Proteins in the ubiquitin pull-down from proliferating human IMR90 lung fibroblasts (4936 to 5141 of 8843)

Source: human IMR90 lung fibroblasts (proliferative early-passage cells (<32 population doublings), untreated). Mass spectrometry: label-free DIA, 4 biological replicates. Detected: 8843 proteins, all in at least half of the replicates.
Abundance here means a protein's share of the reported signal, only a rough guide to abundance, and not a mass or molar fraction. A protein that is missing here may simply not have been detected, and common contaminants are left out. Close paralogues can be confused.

Gene	Description	Abundance (ppm)
BLTP3B	Bridge-like lipid transfer protein family member 3B	12
CDH11	Cadherin-11	12
PDE6D	Retinal rod rhodopsin-sensitive cGMP 3',5'-cyclic phosphodiesterase subunit delta	12
NECAP1	Adaptin ear-binding coat-associated protein 1	12
PARVB	Beta-parvin	12
ZNF687	Zinc finger protein 687	12
SYNC	Syncoilin	12
MARK3	MAP/microtubule affinity-regulating kinase 3	12
BORCS5	BLOC-1-related complex subunit 5	12
THAP12	52 kDa repressor of the inhibitor of the protein kinase	12
GIGYF1	GRB10-interacting GYF protein 1	12
DLC1	Rho GTPase-activating protein 7	12
VPS11	Vacuolar protein sorting-associated protein 11 homolog	12
NDC1	Nucleoporin NDC1	12
BPTF	Nucleosome-remodeling factor subunit BPTF	12
KCNK2	Potassium channel subfamily K member 2	12
BAIAP2L1	BAR/IMD domain-containing adapter protein 2-like 1	12
TMEM131	Transmembrane protein 131	12
DVL3	Segment polarity protein dishevelled homolog DVL-3	12
PPIL4	Peptidyl-prolyl cis-trans isomerase-like 4	12
POLD3	DNA polymerase delta subunit 3	12
ZNF579	Zinc finger protein 579	12
CDC20	Cell division cycle protein 20 homolog	12
NMT2	Glycylpeptide N-tetradecanoyltransferase 2	12
ZBTB33	Transcriptional regulator Kaiso	12
ERG28	Ergosterol biosynthetic protein 28 homolog	12
SENP3	Sentrin-specific protease 3	12
TBC1D4	TBC1 domain family member 4	12
PPT1	Palmitoyl-protein thioesterase 1	12
PLEKHB2	Pleckstrin homology domain containing B2	12
PCNT	Pericentrin	12
RABGAP1L	Rab GTPase-activating protein 1-like	12
PCBD1	Pterin-4-alpha-carbinolamine dehydratase	12
UBL4A	Ubiquitin-like protein 4A	12
MRPL52	Large ribosomal subunit protein mL52	12
POLR2F	DNA-directed RNA polymerases I, II, and III subunit RPABC2	12
PLPP6	Polyisoprenoid diphosphate/phosphate phosphohydrolase PLPP6	12
CACHD1	VWFA and cache domain-containing protein 1	12
ALG6	Dolichyl pyrophosphate Man9GlcNAc2 alpha-1,3-glucosyltransferase	12
SGMS1	Phosphatidylcholine:ceramide cholinephosphotransferase 1	12
DCAF8	DDB1- and CUL4-associated factor 8	12
MFN1	Mitofusin-1	12
USP22	Ubiquitin carboxyl-terminal hydrolase 22	12
CMTR2	Cap-specific mRNA (nucleoside-2'-O-)-methyltransferase 2	12
SH3BP1	SH3 domain-binding protein 1	12
H0YIV9	Glutamyl-tRNA(Gln) amidotransferase subunit C, mitochondrial	12
B3GALT6	Beta-1,3-galactosyltransferase 6	12
ARAF	Serine/threonine-protein kinase A-Raf	12
DUS2	tRNA-dihydrouridine(20) synthase [NAD(P)+]-like	12
F3	Tissue factor	12
ZNF618	Zinc finger protein 618	12
DICER1	Endoribonuclease Dicer	12
STBD1	Starch-binding domain-containing protein 1	12
WDR13	WD repeat-containing protein 13	12
CASTOR1	Cytosolic arginine sensor for mTORC1 subunit 1	12
GPRASP2	G-protein coupled receptor-associated sorting protein 2	12
SLC37A4	Glucose-6-phosphate exchanger SLC37A4	12
BAK1	Bcl-2 homologous antagonist/killer	12
DAXX	Death domain-associated protein 6	12
EHHADH	Peroxisomal bifunctional enzyme	12
ARFRP1	ADP-ribosylation factor-related protein 1	12
WDR55	WD repeat-containing protein 55	12
KCTD3	BTB/POZ domain-containing protein KCTD3	12
NUDT16L1	Tudor-interacting repair regulator protein	12
DAP	Death-associated protein 1	12
RRP8	Ribosomal RNA-processing protein 8	12
DNLZ	DNL-type zinc finger protein	12
HAUS4	HAUS augmin-like complex subunit 4	12
ZC3HC1	Zinc finger C3HC-type protein 1	12
AHCYL2	Adenosylhomocysteinase 3	12
PRRC2B	Protein PRRC2B	12
SLC49A4	Solute carrier family 49 member 4	12
GDAP2	Ganglioside-induced differentiation-associated protein 2	12
TMEM9B	Transmembrane protein 9B	12
COL5A2	Collagen alpha-2(V) chain	12
RPP25L	Ribonuclease P protein subunit p25-like protein	12
DSE	Dermatan-sulfate epimerase	12
FBXW11	F-box/WD repeat-containing protein 11	12
GABPA	GA-binding protein alpha chain	12
DHRS1	Dehydrogenase/reductase SDR family member 1	12
PIP4P1	Type 1 phosphatidylinositol 4,5-bisphosphate 4-phosphatase	12
GALNT10	Polypeptide N-acetylgalactosaminyltransferase 10	12
KLHL20	Kelch-like protein 20	12
SUPT4H1	Transcription elongation factor SPT4	12
C1D	Nuclear nucleic acid-binding protein C1D	12
KANK1	KN motif and ankyrin repeat domain-containing protein 1	12
MCCC1	Methylcrotonoyl-CoA carboxylase subunit alpha, mitochondrial	12
PIR	Pirin	12
TRPC4	Short transient receptor potential channel 4	12
CADM1	Cell adhesion molecule 1	12
RECK	Reversion-inducing cysteine-rich protein with Kazal motifs	12
GLT8D2	Glycosyltransferase 8 domain-containing protein 2	12
SSBP3	Single-stranded DNA-binding protein 3	12
TCF3	Transcription factor E2-alpha	12
FBXW8	F-box/WD repeat-containing protein 8	12
BCL9L	B-cell CLL/lymphoma 9-like protein	12
TXNDC15	Thioredoxin domain-containing protein 15	12
PLD1	Phospholipase D1	12
BNIP1	Vesicle transport protein SEC20	12
TMEM41A	Transmembrane protein 41A	12
PLEKHF2	Pleckstrin homology domain-containing family F member 2	12
SMC5	Structural maintenance of chromosomes protein 5	12
GNG5	Guanine nucleotide-binding protein G(I)/G(S)/G(O) subunit gamma-5	12
RBP1	Retinol-binding protein 1	12
TRIM4	E3 ubiquitin-protein ligase TRIM4	12
LRRC41	Leucine-rich repeat-containing protein 41	12
GINM1	Glycoprotein integral membrane protein 1	12
TAF7	Transcription initiation factor TFIID subunit 7	12
SLC35E1	Solute carrier family 35 member E1	12
EPN2	Epsin-2	12
STX16	Syntaxin-16	12
MPHOSPH6	M-phase phosphoprotein 6	12
DERPC	Decreased expression in renal and prostate cancer protein	12
BIN3	Bridging integrator 3	12
NOM1	Nucleolar MIF4G domain-containing protein 1	12
ABI2	Abl interactor 2	12
OTULIN	Ubiquitin thioesterase otulin	12
PAM	Peptidyl-glycine alpha-amidating monooxygenase	12
PTPN2	Tyrosine-protein phosphatase non-receptor type 2	12
PLEKHA4	Pleckstrin homology domain-containing family A member 4	11
DNAJB12	DnaJ homolog subfamily B member 12	11
ALG8	Dolichyl pyrophosphate Glc1Man9GlcNAc2 alpha-1,3-glucosyltransferase	11
RGN	Regucalcin	11
PALM	Paralemmin-1	11
SEC14L1	SEC14-like protein 1	11
LYN	Tyrosine-protein kinase Lyn	11
MAN2B2	Epididymis-specific alpha-mannosidase	11
VMP1	Vacuole membrane protein 1	11
HDDC2	5'-deoxynucleotidase HDDC2	11
ZNF274	Neurotrophin receptor-interacting factor homolog	11
DGAT1	Diacylglycerol O-acyltransferase 1	11
BCL7C	B-cell CLL/lymphoma 7 protein family member C	11
GM2A	Ganglioside GM2 activator	11
TSPAN6	Tetraspanin-6	11
UFSP2	Ufm1-specific protease 2	11
RBM5	RNA-binding protein 5	11
FPGS	Folylpolyglutamate synthase, mitochondrial	11
USP34	Ubiquitin carboxyl-terminal hydrolase 34	11
C8orf82	UPF0598 protein C8orf82	11
ARK2N	Protein ARK2N	11
TANC1	Protein TANC1	11
ABHD16A	Phosphatidylserine lipase ABHD16A	11
DDX49	Probable ATP-dependent RNA helicase DDX49	11
ALDH6A1	Methylmalonate-semialdehyde/malonate-semialdehyde dehydrogenase [acylating], mitochondrial	11
RETSAT	All-trans-retinol 13,14-reductase	11
ELF1	ETS-related transcription factor Elf-1	11
GLI2	Zinc finger protein GLI2	11
UBXN7	UBX domain-containing protein 7	11
HIRA	Protein HIRA	11
PNKP	Bifunctional polynucleotide phosphatase/kinase	11
DTL	Denticleless protein homolog	11
ABCB7	Iron-sulfur clusters transporter ABCB7, mitochondrial	11
ZER1	Protein zer-1 homolog	11
FTSJ1	tRNA (cytidine(32)/guanosine(34)-2'-O)-methyltransferase	11
TRERF1	Transcriptional-regulating factor 1	11
VEZT	Vezatin	11
NCKIPSD	NCK-interacting protein with SH3 domain	11
TSR2	Pre-rRNA-processing protein TSR2 homolog	11
MCCC2	Methylcrotonoyl-CoA carboxylase beta chain, mitochondrial	11
TAPT1	Transmembrane anterior posterior transformation protein 1 homolog	11
MBLAC2	Acyl-coenzyme A thioesterase MBLAC2	11
ATRAID	All-trans retinoic acid-induced differentiation factor	11
EXT2	Exostosin-2	11
PLXNA3	Plexin-A3	11
RBM7	RNA-binding protein 7	11
ASB6	Ankyrin repeat and SOCS box protein 6	11
CASK	Peripheral plasma membrane protein CASK	11
SLC67A1	Solute carrier family 67 member A1	11
LYSMD2	LysM and putative peptidoglycan-binding domain-containing protein 2	11
RIMOC1	RAB7A-interacting MON1-CCZ1 complex subunit 1	11
CREB3L1	Cyclic AMP-responsive element-binding protein 3-like protein 1	11
CNOT10	CCR4-NOT transcription complex subunit 10	11
ZDHHC9	Palmitoyltransferase ZDHHC9	11
USP19	Ubiquitin carboxyl-terminal hydrolase 19	11
RASAL2	Ras GTPase-activating protein nGAP	11
GTF2H2/GTF2H2C	General transcription factor IIH subunit 2	11
ATP9A	Probable phospholipid-transporting ATPase IIA	11
TRADD	Tumor necrosis factor receptor type 1-associated DEATH domain protein	11
WDR33	pre-mRNA 3' end processing protein WDR33	11
ATE1	Arginyl-tRNA--protein transferase 1	11
CNOT2	CCR4-NOT transcription complex subunit 2	11
HIGD2A	HIG1 domain family member 2A, mitochondrial	11
SMARCD3	SWI/SNF-related matrix-associated actin-dependent regulator of chromatin subfamily D member 3	11
MORC3	MORC family CW-type zinc finger protein 3	11
COQ9	Ubiquinone biosynthesis protein COQ9, mitochondrial	11
TMEM237	Transmembrane protein 237	11
MMADHC	Cobalamin trafficking protein CblD	11
SNUPN	Snurportin-1	11
AKAP8	A-kinase anchor protein 8	11
UPF3A	Regulator of nonsense transcripts 3A	11
SLC9A1	Sodium/hydrogen exchanger 1	11
ZNF593	Zinc finger protein 593	11
PIP4P2	Type 2 phosphatidylinositol 4,5-bisphosphate 4-phosphatase	11
TRIM56	E3 ubiquitin-protein ligase TRIM56	11
SLC25A46	Mitochondrial outer membrane protein SLC25A46	11
RBSN	Rabenosyn-5	11
TMEM104	Transmembrane protein 104	11
L3MBTL3	Lethal(3)malignant brain tumor-like protein 3	11
SH2B1	SH2B adapter protein 1	11
HOXB5	Homeobox protein Hox-B5	11
ANAPC5	Anaphase-promoting complex subunit 5	11
PTAR1	Protein prenyltransferase alpha subunit repeat-containing protein 1	11
CDK17	Cyclin-dependent kinase 17	11
MAN2C1	Alpha-mannosidase 2C1	11
NUDT22	Uridine diphosphate glucose pyrophosphatase NUDT22	11
FOXRED1	FAD-dependent oxidoreductase domain-containing protein 1	11